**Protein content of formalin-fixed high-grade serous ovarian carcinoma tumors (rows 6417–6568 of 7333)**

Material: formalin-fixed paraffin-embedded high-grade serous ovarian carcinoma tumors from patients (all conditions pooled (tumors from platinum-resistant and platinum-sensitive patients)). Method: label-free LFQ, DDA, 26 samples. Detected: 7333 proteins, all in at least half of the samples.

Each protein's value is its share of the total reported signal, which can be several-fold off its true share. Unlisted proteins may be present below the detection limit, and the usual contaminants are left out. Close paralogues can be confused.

| Rank | Symbol | Accession | Name | Abundance (ppm) | Detected in |
| --- | --- | --- | --- | --- | --- |
| 6417 | SGCE | O43556 | Epsilon-sarcoglycan | 1.9 | 21/26 |
| 6418 | NFATC3 | Q12968 | Nuclear factor of activated T-cells, cytoplasmic 3 | 1.9 | 18/26 |
| 6419 | ITGB8 | P26012 | Integrin beta-8 | 1.9 | 21/26 |
| 6420 | FCF1 | Q9Y324 | rRNA-processing protein FCF1 homolog | 1.9 | 19/26 |
| 6421 | TAF7 | Q15545 | Transcription initiation factor TFIID subunit 7 | 1.9 | 19/26 |
| 6422 | NSRP1 | Q9H0G5 | Nuclear speckle splicing regulatory protein 1 | 1.8 | 22/26 |
| 6423 | SRF | P11831 | Serum response factor | 1.8 | 21/26 |
| 6424 | KIFAP3 | Q92845 | Kinesin-associated protein 3 | 1.8 | 24/26 |
| 6425 | SLC25A33 | Q9BSK2 | Solute carrier family 25 member 33 | 1.8 | 22/26 |
| 6426 | RBM23 | Q86U06 | Probable RNA-binding protein 23 | 1.8 | 23/26 |
| 6427 | DSN1 | Q9H410 | Kinetochore-associated protein DSN1 homolog | 1.8 | 21/26 |
| 6428 | CTTNBP2 | Q8WZ74 | Cortactin-binding protein 2 | 1.8 | 19/26 |
| 6429 | ABT1 | Q9ULW3 | Activator of basal transcription 1 | 1.8 | 18/26 |
| 6430 | RUFY3 | Q7L099 | Protein RUFY3 | 1.8 | 26/26 |
| 6431 | AAGAB | Q6PD74 | Alpha- and gamma-adaptin-binding protein p34 | 1.8 | 22/26 |
| 6432 | DOHH | Q9BU89 | Deoxyhypusine hydroxylase | 1.8 | 21/26 |
| 6433 | PATZ1 | Q9HBE1 | POZ-, AT hook-, and zinc finger-containing protein 1 | 1.8 | 18/26 |
| 6434 | PPP2R5C | Q13362 | Serine/threonine-protein phosphatase 2A 56 kDa regulatory subunit gamma isoform | 1.8 | 20/26 |
| 6435 | VPS41 | P49754 | Vacuolar protein sorting-associated protein 41 homolog | 1.8 | 24/26 |
| 6436 | MRPS18C | Q9Y3D5 | Small ribosomal subunit protein bS18m | 1.8 | 17/26 |
| 6437 | PCDHB2 | Q9Y5E7 | Protocadherin beta-2 | 1.8 | 20/26 |
| 6438 | PVR | P15151 | Poliovirus receptor | 1.8 | 18/26 |
| 6439 | RPAP2 | Q8IXW5 | Putative RNA polymerase II subunit B1 CTD phosphatase RPAP2 | 1.8 | 24/26 |
| 6440 | ALG12 | Q9BV10 | Dol-P-Man:Man(7)GlcNAc(2)-PP-Dol alpha-1,6-mannosyltransferase | 1.8 | 20/26 |
| 6441 | HAUS3 | Q68CZ6 | HAUS augmin-like complex subunit 3 | 1.8 | 21/26 |
| 6442 | SEZ6L2 | Q6UXD5 | Seizure 6-like protein 2 | 1.8 | 15/26 |
| 6443 | TFEB | P19484 | Transcription factor EB | 1.8 | 19/26 |
| 6444 | DAB2IP | Q5VWQ8 | Disabled homolog 2-interacting protein | 1.8 | 25/26 |
| 6445 | PFKFB3 | Q16875 | 6-phosphofructo-2-kinase/fructose-2,6-bisphosphatase 3 | 1.8 | 23/26 |
| 6446 | TRPM4 | Q8TD43 | Transient receptor potential cation channel subfamily M member 4 | 1.8 | 23/26 |
| 6447 | PBLD | P30039 | Phenazine biosynthesis-like domain-containing protein | 1.8 | 19/26 |
| 6448 | EMC6 | Q9BV81 | ER membrane protein complex subunit 6 | 1.8 | 22/26 |
| 6449 | KIF3A | Q9Y496 | Kinesin-like protein KIF3A | 1.8 | 23/26 |
| 6450 | FBXO3 | Q9UK99 | F-box only protein 3 | 1.8 | 26/26 |
| 6451 | HAUS4 | Q9H6D7 | HAUS augmin-like complex subunit 4 | 1.8 | 24/26 |
| 6452 | PPDPF | Q9H3Y8 | Pancreatic progenitor cell differentiation and proliferation factor | 1.8 | 22/26 |
| 6453 | CDK8 | P49336 | Cyclin-dependent kinase 8 | 1.8 | 22/26 |
| 6454 | SLC25A46 | Q96AG3 | Mitochondrial outer membrane protein SLC25A46 | 1.8 | 18/26 |
| 6455 | POLR1F | Q3B726 | DNA-directed RNA polymerase I subunit RPA43 | 1.8 | 20/26 |
| 6456 | MINDY3 | Q9H8M7 | Ubiquitin carboxyl-terminal hydrolase MINDY-3 | 1.8 | 22/26 |
| 6457 | ARHGAP9 | Q9BRR9 | Rho GTPase-activating protein 9 | 1.8 | 19/26 |
| 6458 | TUT4 | Q5TAX3 | Terminal uridylyltransferase 4 | 1.8 | 21/26 |
| 6459 | UQCC6 | Q69YU5 | Ubiquinol-cytochrome c reductase complex assembly factor 6 | 1.8 | 22/26 |
| 6460 | CD48 | P09326 | CD48 antigen | 1.8 | 20/26 |
| 6461 | LOXL2 | Q9Y4K0 | Lysyl oxidase homolog 2 | 1.8 | 19/26 |
| 6462 | NTAN1 | Q96AB6 | Protein N-terminal asparagine amidohydrolase | 1.8 | 20/26 |
| 6463 | PIK3CD | O00329 | Phosphatidylinositol 4,5-bisphosphate 3-kinase catalytic subunit delta isoform | 1.8 | 24/26 |
| 6464 | ZSWIM9 | Q86XI8 | Uncharacterized protein ZSWIM9 | 1.8 | 19/26 |
| 6465 | DUS1L | Q6P1R4 | tRNA-dihydrouridine(16/17) synthase [NAD(P)(+)]-like | 1.8 | 18/26 |
| 6466 | PCMTD1 | Q96MG8 | Protein-L-isoaspartate O-methyltransferase domain-containing protein 1 | 1.8 | 24/26 |
| 6467 | ISG20L2 | Q9H9L3 | Interferon-stimulated 20 kDa exonuclease-like 2 | 1.8 | 20/26 |
| 6468 | ATG2B | Q96BY7 | Autophagy-related protein 2 homolog B | 1.8 | 22/26 |
| 6469 | C1QTNF3 | Q9BXJ4 | Complement C1q tumor necrosis factor-related protein 3 | 1.8 | 21/26 |
| 6470 | CEP43 | O95684 | Centrosomal protein 43 | 1.8 | 26/26 |
| 6471 | DNAJA4 | Q8WW22 | DnaJ homolog subfamily A member 4 | 1.8 | 19/26 |
| 6472 | UXT | Q9UBK9 | Protein UXT | 1.8 | 22/26 |
| 6473 | PDGFRL | Q15198 | Platelet-derived growth factor receptor-like protein | 1.8 | 16/26 |
| 6474 | PRORP | O15091 | Mitochondrial ribonuclease P catalytic subunit | 1.8 | 18/26 |
| 6475 | BMP7 | P18075 | Bone morphogenetic protein 7 | 1.8 | 19/26 |
| 6476 | NME6 | O75414 | Nucleoside diphosphate kinase 6 | 1.7 | 22/26 |
| 6477 | MTG2 | Q9H4K7 | Mitochondrial ribosome-associated GTPase 2 | 1.7 | 16/26 |
| 6478 | PIKFYVE | Q9Y2I7 | 1-phosphatidylinositol 3-phosphate 5-kinase | 1.7 | 22/26 |
| 6479 | HOXD8 | P13378 | Homeobox protein Hox-D8 | 1.7 | 17/26 |
| 6480 | GRAMD2B | Q96HH9 | GRAM domain-containing protein 2B | 1.7 | 22/26 |
| 6481 | B4GAT1 | O43505 | Beta-1,4-glucuronyltransferase 1 | 1.7 | 22/26 |
| 6482 | HDAC8 | Q9BY41 | Histone deacetylase 8 | 1.7 | 22/26 |
| 6483 | ECE2 | O60344 | Endothelin-converting enzyme 2 | 1.7 | 19/26 |
| 6484 | CDKN1B | P46527 | Cyclin-dependent kinase inhibitor 1B | 1.7 | 25/26 |
| 6485 | KHNYN | O15037 | Protein KHNYN | 1.7 | 26/26 |
| 6486 | RLF | Q13129 | Zinc finger protein Rlf | 1.7 | 21/26 |
| 6487 | TSEN15 | Q8WW01 | tRNA-splicing endonuclease subunit Sen15 | 1.7 | 20/26 |
| 6488 | PRR36 | Q9H6K5 | Proline-rich protein 36 | 1.7 | 21/26 |
| 6489 | KIAA1191 | Q96A73 | Putative monooxygenase p33MONOX | 1.7 | 25/26 |
| 6490 | RNPC3 | Q96LT9 | RNA-binding region-containing protein 3 | 1.7 | 14/26 |
| 6491 | ACSL5 | Q9ULC5 | Long-chain-fatty-acid--CoA ligase 5 | 1.7 | 19/26 |
| 6492 | ATAT1 | Q5SQI0 | Alpha-tubulin N-acetyltransferase 1 | 1.7 | 20/26 |
| 6493 | DAPK1 | P53355 | Death-associated protein kinase 1 | 1.7 | 23/26 |
| 6494 | TEAD3 | Q99594 | Transcriptional enhancer factor TEF-5 | 1.7 | 24/26 |
| 6495 | LIPC | P11150 | Hepatic triacylglycerol lipase | 1.7 | 24/26 |
| 6496 | ADCK5 | Q3MIX3 | Uncharacterized aarF domain-containing protein kinase 5 | 1.7 | 21/26 |
| 6497 | CASTOR2 | A6NHX0 | Cytosolic arginine sensor for mTORC1 subunit 2 | 1.7 | 21/26 |
| 6498 | ENOSF1 | Q7L5Y1 | Mitochondrial enolase superfamily member 1 | 1.7 | 21/26 |
| 6499 | SLC25A15 | Q9Y619 | Mitochondrial ornithine transporter 1 | 1.7 | 17/26 |
| 6500 | PPP1R3G | B7ZBB8 | Protein phosphatase 1 regulatory subunit 3G | 1.7 | 19/26 |
| 6501 | METTL2B/METTL2A | Q6P1Q9 | tRNA N(3)-cytidine methyltransferase METTL2B | 1.7 | 26/26 |
| 6502 | RBIS | Q8N0T1 | Ribosomal biogenesis factor | 1.7 | 19/26 |
| 6503 | CTH | P32929 | Cystathionine gamma-lyase | 1.7 | 23/26 |
| 6504 | MACO1 | Q8N5G2 | Macoilin | 1.7 | 23/26 |
| 6505 | PSMG4 | Q5JS54 | Proteasome assembly chaperone 4 | 1.7 | 20/26 |
| 6506 | RIN1 | Q13671 | Ras and Rab interactor 1 | 1.7 | 20/26 |
| 6507 | GAS7 | O60861 | Growth arrest-specific protein 7 | 1.7 | 24/26 |
| 6508 | ACAP1 | Q15027 | Arf-GAP with coiled-coil, ANK repeat and PH domain-containing protein 1 | 1.7 | 15/26 |
| 6509 | AKAP10 | O43572 | A-kinase anchor protein 10, mitochondrial | 1.7 | 19/26 |
| 6510 | SRGAP1 | Q7Z6B7 | SLIT-ROBO Rho GTPase-activating protein 1 | 1.7 | 22/26 |
| 6511 | ARL15 | Q9NXU5 | ADP-ribosylation factor-like protein 15 | 1.7 | 23/26 |
| 6512 | BRAF | P15056 | Serine/threonine-protein kinase B-raf | 1.7 | 15/26 |
| 6513 | GPATCH4 | Q5T3I0 | G patch domain-containing protein 4 | 1.7 | 20/26 |
| 6514 | LZTS2 | Q9BRK4 | Leucine zipper putative tumor suppressor 2 | 1.7 | 23/26 |
| 6515 | FKBPL | Q9UIM3 | FK506-binding protein-like | 1.7 | 21/26 |
| 6516 | GMEB1 | Q9Y692 | Glucocorticoid modulatory element-binding protein 1 | 1.7 | 19/26 |
| 6517 | GTSE1 | Q9NYZ3 | G2 and S phase-expressed protein 1 | 1.7 | 19/26 |
| 6518 | MATN4 | O95460 | Matrilin-4 | 1.7 | 19/26 |
| 6519 | SLC9A1 | P19634 | Sodium/hydrogen exchanger 1 | 1.7 | 22/26 |
| 6520 | GNG10 | P50151 | Guanine nucleotide-binding protein G(I)/G(S)/G(O) subunit gamma-10 | 1.7 | 20/26 |
| 6521 | ZNF143 | P52747 | Zinc finger protein 143 | 1.7 | 20/26 |
| 6522 | KAT2A | Q92830 | Histone acetyltransferase KAT2A | 1.7 | 20/26 |
| 6523 | SARDH | Q9UL12 | Sarcosine dehydrogenase, mitochondrial | 1.7 | 19/26 |
| 6524 | BPI | P17213 | Bactericidal permeability-increasing protein | 1.7 | 23/26 |
| 6525 | ZNF281 | Q9Y2X9 | Zinc finger protein 281 | 1.7 | 19/26 |
| 6526 | TXN2 | Q99757 | Thioredoxin, mitochondrial | 1.7 | 14/26 |
| 6527 | NUDT15 | Q9NV35 | Nucleotide triphosphate diphosphatase NUDT15 | 1.7 | 20/26 |
| 6528 | MED21 | Q13503 | Mediator of RNA polymerase II transcription subunit 21 | 1.7 | 24/26 |
| 6529 | DOK2 | O60496 | Docking protein 2 | 1.7 | 25/26 |
| 6530 | RHPN1 | Q8TCX5 | Rhophilin-1 | 1.7 | 18/26 |
| 6531 | IGHV2-70D/IGHV2-70 | A0A0C4DH43 | Immunoglobulin heavy variable 2-70D | 1.6 | 17/26 |
| 6532 | TBC1D10C | Q8IV04 | Carabin | 1.6 | 20/26 |
| 6533 | SMARCAD1 | Q9H4L7 | SWI/SNF-related matrix-associated actin-dependent regulator of chromatin subfamily A containing DEAD/H box 1 | 1.6 | 22/26 |
| 6534 | TDP1 | Q9NUW8 | Tyrosyl-DNA phosphodiesterase 1 | 1.6 | 23/26 |
| 6535 | FEZ2 | Q9UHY8 | Fasciculation and elongation protein zeta-2 | 1.6 | 24/26 |
| 6536 | WDSUB1 | Q8N9V3 | WD repeat, SAM and U-box domain-containing protein 1 | 1.6 | 21/26 |
| 6537 | ADAM15 | Q13444 | Disintegrin and metalloproteinase domain-containing protein 15 | 1.6 | 21/26 |
| 6538 | GAMT | Q14353 | Guanidinoacetate N-methyltransferase | 1.6 | 22/26 |
| 6539 | TAF9B | Q9HBM6 | Transcription initiation factor TFIID subunit 9B | 1.6 | 16/26 |
| 6540 | SERPINB2 | P05120 | Plasminogen activator inhibitor 2 | 1.6 | 22/26 |
| 6541 | DOP1B | Q9Y3R5 | Protein DOP1B | 1.6 | 24/26 |
| 6542 | CSGALNACT2 | Q8N6G5 | Chondroitin sulfate N-acetylgalactosaminyltransferase 2 | 1.6 | 18/26 |
| 6543 | SPICE1 | Q8N0Z3 | Spindle and centriole-associated protein 1 | 1.6 | 21/26 |
| 6544 | FAM20B | O75063 | Glycosaminoglycan xylosylkinase | 1.6 | 24/26 |
| 6545 | UCK1 | Q9HA47 | Uridine-cytidine kinase 1 | 1.6 | 15/26 |
| 6546 | BBX | Q8WY36 | HMG box transcription factor BBX | 1.6 | 25/26 |
| 6547 | NFATC4 | Q14934 | Nuclear factor of activated T-cells, cytoplasmic 4 | 1.6 | 19/26 |
| 6548 | AGPAT2 | O15120 | 1-acyl-sn-glycerol-3-phosphate acyltransferase beta | 1.6 | 23/26 |
| 6549 | HUS1 | O60921 | Checkpoint protein HUS1 | 1.6 | 24/26 |
| 6550 | SAP30L | Q9HAJ7 | Histone deacetylase complex subunit SAP30L | 1.6 | 20/26 |
| 6551 | NUDT8 | Q8WV74 | Mitochondrial coenzyme A diphosphatase NUDT8 | 1.6 | 24/26 |
| 6552 | PTGDS | P41222 | Prostaglandin-H2 D-isomerase | 1.6 | 24/26 |
| 6553 | GUF1 | Q8N442 | Translation factor GUF1, mitochondrial | 1.6 | 21/26 |
| 6554 | IL1RN | P18510 | Interleukin-1 receptor antagonist protein | 1.6 | 19/26 |
| 6555 | SCD | O00767 | Stearoyl-CoA desaturase | 1.6 | 17/26 |
| 6556 | TMEM115 | Q12893 | Transmembrane protein 115 | 1.6 | 20/26 |
| 6557 | ADGRL2 | O95490 | Adhesion G protein-coupled receptor L2 | 1.6 | 22/26 |
| 6558 | PTPRU | Q92729 | Receptor-type tyrosine-protein phosphatase U | 1.6 | 16/26 |
| 6559 | ENPEP | Q07075 | Glutamyl aminopeptidase | 1.6 | 23/26 |
| 6560 | PPP2R5B | Q15173 | Serine/threonine-protein phosphatase 2A 56 kDa regulatory subunit beta isoform | 1.6 | 20/26 |
| 6561 | CCN2 | P29279 | CCN family member 2 | 1.6 | 17/26 |
| 6562 | TNRC18 | O15417 | Trinucleotide repeat-containing gene 18 protein | 1.6 | 19/26 |
| 6563 | CDKN2C | P42773 | Cyclin-dependent kinase 4 inhibitor C | 1.6 | 21/26 |
| 6564 | HPGD | P15428 | 15-hydroxyprostaglandin dehydrogenase [NAD(+)] | 1.6 | 20/26 |
| 6565 | MAP4K3 | Q8IVH8 | Mitogen-activated protein kinase kinase kinase kinase 3 | 1.6 | 17/26 |
| 6566 | MRPL52 | Q86TS9 | Large ribosomal subunit protein mL52 | 1.6 | 24/26 |
| 6567 | PCLO | Q9Y6V0 | Protein piccolo | 1.6 | 20/26 |
| 6568 | PRC1 | O43663 | Protein regulator of cytokinesis 1 | 1.6 | 20/26 |